# KHNYN, KH and NYN domain containing in Sus scrofa

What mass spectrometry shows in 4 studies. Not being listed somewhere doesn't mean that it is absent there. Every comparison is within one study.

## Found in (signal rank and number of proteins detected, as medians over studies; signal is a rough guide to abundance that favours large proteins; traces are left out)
  stomach fundus; no. 1000 of 2400 (1 study)
  pancreatic ductal organoids; no. 2600 of 8300 (1 study)
  proximal colon; no. 2300 of 3500 (1 study)
  endometrium; no. 3000 of 5100 (1 study)
  lung; no. 3800 of 6100 (1 study)